== nqrC Na(+)-translocating NADH-quinone reductase subunit C in Pseudomonas aeruginosa ==

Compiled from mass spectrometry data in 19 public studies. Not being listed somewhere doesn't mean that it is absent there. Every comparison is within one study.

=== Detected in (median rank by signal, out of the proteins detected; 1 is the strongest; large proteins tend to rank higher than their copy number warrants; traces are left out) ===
  cultured cells (Pseudomonas aeruginosa with Pseudomonas phage WCHPA-P1) | no. 390 of 3400 (1 study)
  cultured cells (Pseudomonas aeruginosa with Pseudomonas phage phiKZ) | no. 780 of 3000 (2 studies, 580 to 970)
  cultured cells | no. 860 of 2800 (14 studies, middle half 690 to 1100)
  intracellular in epithelial cells (Pseudomonas aeruginosa with Homo sapiens) | no. 1200 of 4200 (1 study)

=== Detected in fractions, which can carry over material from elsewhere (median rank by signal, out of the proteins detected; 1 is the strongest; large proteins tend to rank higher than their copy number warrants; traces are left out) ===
  cultured cells, extracellular vesicles | no. 320 of 1200 (1 study)
  cultured cells, membranes | no. 600 of 3600 (1 study)

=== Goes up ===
  carbenicillin (4 h) vs untreated 4 h control — Pseudomonas aeruginosa clinical isolate LESB58 grown in cation-adjusted Mueller-Hinton broth — 1.8x (n=4)
  oxaborole-resistant mutant 7 vs wild type — Pseudomonas aeruginosa cultured in LB medium to early stationary phase — 1.6x (n=4)
  oxaborole-resistant mutant 10 vs wild type — Pseudomonas aeruginosa cultured in LB medium to early stationary phase — 1.8x (n=4)
  nutrient-replete growth vs 48 h nitrogen starvation — Pseudomonas aeruginosa UCBPP-PA14 cells in MOPS minimal medium — 3.2x (n=4)

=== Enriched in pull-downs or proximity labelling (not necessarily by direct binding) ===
  heme probe IW39 vs DMSO, cells grown in minimal medium — probe-labelled, biotin-enriched proteins from Pseudomonas aeruginosa PAO1 cells — 3.7x (n=4)